**Methylsuccinoylcarnitine**

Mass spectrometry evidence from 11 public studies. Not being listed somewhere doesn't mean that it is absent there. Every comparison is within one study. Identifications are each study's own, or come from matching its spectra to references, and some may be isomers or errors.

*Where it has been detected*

blood plasma (Homo sapiens)	6 studies
urine (Homo sapiens)	2 studies
skeletal muscle (Bos taurus)	1 study
blood serum (Homo sapiens)	1 study
cerebrospinal fluid (Homo sapiens)	1 study

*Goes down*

pasture-finished vs grain-finished — cooked pectoralis profundus muscle of Black Angus cattle — 1.5x (n=18)